Homo sapiens PLA2G4A (Cytosolic phospholipase A2) (entries 1 to 205 of 410)

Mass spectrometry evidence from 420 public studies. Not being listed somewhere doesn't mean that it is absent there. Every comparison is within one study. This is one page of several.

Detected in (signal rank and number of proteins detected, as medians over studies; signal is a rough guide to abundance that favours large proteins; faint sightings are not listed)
• circulating osteoprogenitor cells [#150 of 2900 (1 study)]
• A549-hACE2 cells [#260 of 6700 (1 study)]
• A549-hACE2 cells (Homo sapiens with Severe acute respiratory syndrome coronavirus 2) [#310 of 6700 (1 study)]
• LM3 cells [#410 of 5300 (1 study)]
• MUTZ-3 cells [#370 of 4200 (1 study)]
• A549-ACE2 cells (Homo sapiens with Severe acute respiratory syndrome-related coronavirus) [#540 of 5700 (1 study)]
• urothelial tumoroids [#560 of 3800 (1 study)]
• KG-1 cells [#740 of 6000 (1 study)]
• urothelial tumor cells [#580 of 3700 (1 study)]
• pleura [#780 of 5500 (1 study)]
• KM12SM cells [#970 of 6700 (1 study)]
• A549-ACE2 cells (Homo sapiens with Severe acute respiratory syndrome coronavirus 2) [#920 of 6000 (2 studies, 590 to 1300)]
• A549-ACE2 cells [#950 of 6000 (2 studies, 540 to 1400)]
• head and neck squamous cell carcinoma tumor [#1200 of 9200 (1 study)]
• A549 cells (Homo sapiens with Influenza A virus) [#1100 of 7100 (4 studies, 1100 to 1300)]
• HEK293 Flp-In cells [#1300 of 8400 (1 study)]
• A549 cells (Homo sapiens with Simian adenovirus Y25 with Severe acute respiratory syndrome coronavirus 2) [#1200 of 6400 (1 study)]
• NCI-H929 cells [#1400 of 8500 (1 study)]
• THP-1 macrophages (Homo sapiens with Vaccinia virus) [#1300 of 7200 (1 study)]
• OV231 cells [#1300 of 7200 (1 study)]
• A549 cells (Homo sapiens with Severe acute respiratory syndrome coronavirus 2) [#1000 of 4500 (3 studies, 690 to 1300)]
• A549 cells [#1200 of 6300 (25 studies, middle half 850 to 1700)]
• MM6 cells [#1200 of 5900 (1 study)]
• JJN-3 cells [#1500 of 8400 (1 study)]
• SKM-1 cells [#1200 of 6000 (1 study)]
• occipital artery [#1000 of 4200 (1 study)]
• platelets [#940 of 3300 (6 studies, 740 to 1600)]
• ME-1 cells [#1300 of 5800 (1 study)]
• Mono-Mac-6 cells [#1400 of 6000 (1 study)]
• A549 cells (Homo sapiens with Influenza B virus) [#1300 of 5300 (1 study)]
• U937 cells [#1300 of 5400 (6 studies, 1000 to 2000)]
• OPM-2 cells [#1700 of 8100 (1 study)]
• transplanted colon organoids [#1300 of 4700 (1 study)]
• gingival fibroblasts (Homo sapiens with Human alphaherpesvirus 1) [#1400 of 5200 (1 study)]
• KG-1a cells [#1500 of 6000 (1 study)]
• temporal artery [#1200 of 4200 (1 study)]
• synovial membrane [#1600 of 7000 (1 study)]
• SET-2 cells [#1500 of 5900 (1 study)]
• HEL92.1.7 cells [#1500 of 5800 (1 study)]
• RPMI-8226 cells [#1600 of 6200 (2 studies, 1100 to 2000)]
• OCI-AML5 cells [#1600 of 5900 (1 study)]
• hepatic stellate cells [#1700 of 6400 (1 study)]
• iPSC-derived macrophages [#1800 of 7200 (2 studies, 980 to 2600)]
• OE19 cells [#1200 of 3200 (1 study)]
• SD-1 cells [#1600 of 5700 (1 study)]
• blood platelets [#940 of 1900 (3 studies, 780 to 1200)]
• skin-derived mast cells [#1400 of 4100 (1 study)]
• NCI-H1650 cells [#1300 of 3300 (1 study)]
• WM239A cells [#1900 of 7200 (1 study)]
• osteoblasts [#1900 of 7100 (1 study)]
• MD55A3 cells [#2000 of 7700 (1 study)]
• OCI-AML2 cells [#1700 of 5200 (2 studies, 1200 to 2200)]
• 3D bone model [#1400 of 3300 (1 study)]
• HFFF-TERT fibroblasts (Homo sapiens with human cytomegalovirus) [#1800 of 5800 (1 study)]
• MEL202 R625G-DEG cells [#2100 of 7900 (1 study)]
• MCF10A cells [#2000 of 7200 (5 studies, 55 to 4200)]
• UT-7 cells [#1800 of 5900 (1 study)]
• UPMM3 cells [#1400 of 3200 (1 study)]
• U1 cells (Homo sapiens with Human immunodeficiency virus 1) [#1900 of 6400 (1 study)]
• MM.1S cells [#1800 of 5600 (8 studies, middle half 1500 to 2000)]
• Ishikawa cells [#2000 of 6800 (1 study)]
• HAP1 cells [#2100 of 7000 (12 studies, middle half 1900 to 2300)]
• aortic smooth muscle cells [#1800 of 5300 (1 study)]
• cholangiocytes [#2100 of 7500 (1 study)]
• OV81.2 cells [#2100 of 7200 (1 study)]
• SIG-M5 cells [#1900 of 5800 (1 study)]
• MNT-1 cells [#1900 of 5800 (2 studies, 1200 to 2600)]
• BxPC-3 cells [#1500 of 3400 (2 studies)]
• fibroblasts (Homo sapiens with Murine respirovirus) [#2200 of 7300 (1 study)]
• HT-29 cells [#2300 of 8000 (4 studies, 1600 to 3700)]
• KM12C cells [#2100 of 6800 (1 study)]
• iPSC-derived microglia [#2100 of 6500 (3 studies, 1500 to 2800)]
• RS4;11 cells [#2000 of 5800 (1 study)]
• cultured breast cell line [#2200 of 6900 (1 study)]
• OCI-AML3 cells [#1800 of 4300 (3 studies, 1300 to 2200)]
• EOL-1 cells [#2100 of 5900 (1 study)]
• cultured adipocytes [#2100 of 6000 (1 study)]
• MOLM-13 cells [#2100 of 5800 (3 studies, 1500 to 4000)]
• blood neutrophils [#1800 of 4300 (5 studies, 1400 to 2900)]
• cartilage chondrocytes [#1500 of 3100 (1 study)]
• amnion [#1300 of 2100 (1 study)]
• SK-MEL-28 cells [#2900 of 11000 (1 study)]
• iPSC-derived cardioids [#1900 of 4600 (1 study)]
• DAOY cells [#2200 of 5900 (2 studies, 810 to 3500)]
• articular chondrocytes [#2400 of 7200 (1 study)]
• SCaBER cells [#2100 of 5400 (1 study)]
• bile duct [#1900 of 4600 (1 study)]
• THP-1 macrophages [#2000 of 4800 (4 studies, 1300 to 3000)]
• bone marrow plasma cells [#2200 of 5900 (1 study)]
• jejunal enteroids [#2400 of 6700 (1 study)]
• N/TERT keratinocytes [#2000 of 4700 (1 study)]
• HGEK-16 gingival keratinocytes (Homo sapiens with Aggregatibacter aphrophilus with Aggregatibacter actinomycetemcomitans) [#1700 of 3300 (1 study)]
• HGEK-16 gingival keratinocytes (Homo sapiens with Aggregatibacter aphrophilus) [#1700 of 3300 (1 study)]
• subcutaneous adipose tissue [#2000 of 4800 (2 studies, 1400 to 2600)]
• peripheral blood mononuclear cells [#2400 of 6300 (3 studies, 1600 to 3900)]
• Calu-3 cells (Homo sapiens with Severe acute respiratory syndrome coronavirus 2) [#2600 of 7400 (4 studies, 2200 to 3300)]
• tumor [#2400 of 6200 (1 study)]
• LS180 cells [#3200 of 11000 (1 study)]
• KMS-34 cells [#2100 of 4700 (1 study)]
• Ewing sarcoma cells [#2600 of 7300 (1 study)]
• valve interstitial cells [#2700 of 7600 (1 study)]
• limbal epithelial stem cells [#2000 of 4100 (1 study)]
• THP-1 cells [#2400 of 5900 (9 studies, middle half 2300 to 3200)]
• dermal microvascular endothelial cells [#2500 of 6500 (1 study)]
• SUM159PT cells [#2300 of 5400 (2 studies, 2100 to 2500)]
• ABC-1 cells [#1800 of 3300 (1 study)]
• SF188 cells [#1700 of 2800 (1 study)]
• TEX cells [#2600 of 6800 (1 study)]
• HGEK-16 gingival keratinocytes (Homo sapiens with Aggregatibacter actinomycetemcomitans) [#1800 of 3300 (1 study)]
• cancer-associated fibroblasts [#2700 of 6700 (2 studies, 2400 to 2900)]
• Kasumi-1 cells [#2200 of 4500 (1 study)]
• skeletal muscle myotubes [#1900 of 3300 (1 study)]
• MDA-MB-231-LM2 cells [#2400 of 5600 (1 study)]
• A673 cells [#2500 of 5900 (2 studies, 1800 to 3300)]
• HCCLM3 cells [#2500 of 5800 (1 study)]
• sperm [#2300 of 5000 (3 studies, 2100 to 2500)]
• KM12 cells [#2700 of 6700 (1 study)]
• brain microvascular endothelial cells [#2500 of 5300 (3 studies, 2100 to 2700)]
• bone marrow mesenchymal stem cells [#2500 of 5500 (2 studies, 2300 to 2700)]
• monocyte-derived macrophages [#2600 of 5700 (4 studies, 1800 to 3600)]
• tumor pericytes [#2500 of 5600 (1 study)]
• heart left ventricle [#2500 of 5500 (1 study)]
• LP-1 cells [#3100 of 8100 (1 study)]
• HEL cells [#2500 of 5500 (1 study)]
• placenta barrier model [#2900 of 7000 (1 study)]
• ML-2 cells [#2600 of 5800 (1 study)]
• keratinocytes [#2400 of 4900 (1 study)]
• lung [#3300 of 8800 (3 studies, 1500 to 4600)]
• osteosarcoma cells [#2900 of 7100 (1 study)]
• HGEK-16 gingival keratinocytes [#1900 of 3100 (1 study)]
• thoracic aorta [#2900 of 6800 (1 study)]
• skin organoid epidermis [#2900 of 7100 (1 study)]
• NCI-H2030 cells [#2600 of 5600 (2 studies, 2100 to 3200)]
• kidney [#2400 of 4500 (1 study)]
• enteroids [#2900 of 6300 (1 study)]
• K562 cells [#3200 of 7700 (5 studies, 1300 to 4900)]
• THP-1 cells (Homo sapiens with Semliki Forest virus) [#2600 of 4900 (1 study)]
• fibroblasts (Homo sapiens with human cytomegalovirus) [#3000 of 6600 (1 study)]
• umbilical vein endothelial cells [#2800 of 5900 (3 studies, 2400 to 3600)]
• H1792 cells [#2000 of 2900 (1 study)]
• HL-60 cells [#2800 of 5500 (4 studies, 2300 to 3500)]
• H460 cells [#3000 of 6500 (1 study)]
• pancreatic stroma [#2700 of 5300 (1 study)]
• A375 cells [#3400 of 8100 (3 studies, 2400 to 3800)]
• Caco-2 cells (Homo sapiens with Severe acute respiratory syndrome coronavirus 2) [#3000 of 6300 (2 studies, 1200 to 4700)]
• lung adenocarcinoma cells [#3200 of 7100 (2 studies, 2500 to 3800)]
• macrophages [#2300 of 3900 (1 study)]
• cardiac fibroblasts [#2400 of 3900 (1 study)]
• liver [#2600 of 4600 (2 studies, 2200 to 2900)]
• Calu-3 cells [#3300 of 7400 (2 studies, 2800 to 3800)]
• peripheral blood leukemia cells [#2900 of 5600 (3 studies, 2300 to 3300)]
• pancreas [#3000 of 6200 (1 study)]
• 1321N1 cells [#4000 of 11000 (1 study)]
• OMM2.3 cells [#2200 of 3300 (1 study)]
• epidermis of skin equivalent [#2300 of 3700 (1 study)]
• fibroblasts [#3300 of 7000 (2 studies, 2200 to 4400)]
• kidney tubular epithelial cells [#3700 of 9200 (1 study)]
• leukemic stem/progenitor cells [#3500 of 7800 (1 study)]
• mobilized peripheral blood CD34+ cells [#3600 of 8300 (1 study)]
• HFFF-TERT fibroblasts [#3300 of 6900 (2 studies, 2200 to 4300)]
• olfactory mucosa [#2300 of 3300 (1 study)]
• kidney cortex [#3100 of 6200 (1 study)]
• HUVEC [#3600 of 8500 (3 studies, 1700 to 6200)]
• dermal fibroblasts [#3400 of 7500 (2 studies, 3100 to 3700)]
• GSC456 glioblastoma stem cells [#3300 of 7000 (1 study)]
• HFFF-TERT fibroblasts (Homo sapiens with Human betaherpesvirus 5) [#3300 of 7000 (2 studies, 2900 to 3800)]
• fibroblasts (Homo sapiens with Human betaherpesvirus 5) [#3300 of 6900 (1 study)]
• K029A cells [#3300 of 6600 (1 study)]
• diffuse intrinsic pontine glioma cells [#2500 of 3800 (1 study)]
• astrocytes (Homo sapiens with Severe acute respiratory syndrome coronavirus 2) [#3000 of 5600 (1 study)]
• glioblastoma cells [#2800 of 5000 (4 studies, 1500 to 5300)]
• LM2 cells [#3500 of 7400 (1 study)]
• astrocytes (Homo sapiens with Human immunodeficiency virus 1 with Severe acute respiratory syndrome coronavirus 2) [#3000 of 5600 (1 study)]
• peripheral blood leukocytes [#2600 of 4100 (1 study)]
• liver sinusoidal endothelial cells [#3300 of 6800 (1 study)]
• OKF6/TERT1 cells [#2600 of 4100 (1 study)]
• PSN1 cells [#3800 of 8900 (1 study)]
• Caco-2 cells [#3400 of 7100 (2 studies, 2300 to 4600)]
• AML cells [#3200 of 6000 (3 studies, 1900 to 3200)]
• pancreatic tumor [#3700 of 8200 (2 studies, 3200 to 4200)]
• HFFF-TERT fibroblasts (Homo sapiens with Vaccinia virus) [#3400 of 6900 (2 studies, 2500 to 4400)]
• SW480 cells [#3200 of 6100 (2 studies, 2900 to 3500)]
• MEG-01 cells [#3500 of 7300 (2 studies, 3400 to 3600)]
• cultured cancer cells [#3800 of 8300 (1 study)]
• monocytes [#2600 of 3900 (1 study)]
• lung tumor [#3400 of 6600 (3 studies, 1500 to 4200)]
• RPE-1 cells [#2800 of 4600 (1 study)]
• KM12L4a cells [#3100 of 5600 (1 study)]
• gastric cancer cell lines [#3600 of 7500 (1 study)]
• monocyte-derived mature dendritic cells (Homo sapiens with Human alphaherpesvirus 1) [#2600 of 3900 (1 study)]
• HEK293T cells [#3600 of 7400 (15 studies, middle half 3100 to 4600)]
• PLB-985 cells [#3200 of 5900 (1 study)]
• exocrine pancreas parenchyma [#3200 of 5900 (1 study)]
• monocyte-derived mature dendritic cells (Homo sapiens with Human alphaherpesvirus 2) [#2600 of 3800 (1 study)]
• ovarian tumor [#3700 of 7700 (2 studies, 1300 to 6200)]
• bronchial epithelial cells [#3200 of 5500 (1 study)]
• aortic endothelial cells [#4000 of 8600 (1 study)]
• MV4-11 cells [#3500 of 6700 (5 studies, 1700 to 4700)]
• ES-2 cells [#3000 of 4800 (1 study)]
• liver endothelial cells [#4000 of 8400 (1 study)]
• colon [#3300 of 5600 (2 studies, 2500 to 4000)]
• giant cell tumor of bone cells [#3700 of 7000 (1 study)]
• skin [#3200 of 5200 (3 studies, 1300 to 3300)]
• granulosa cells [#3000 of 4600 (1 study)]
• brain endothelial cells [#4100 of 8500 (1 study)]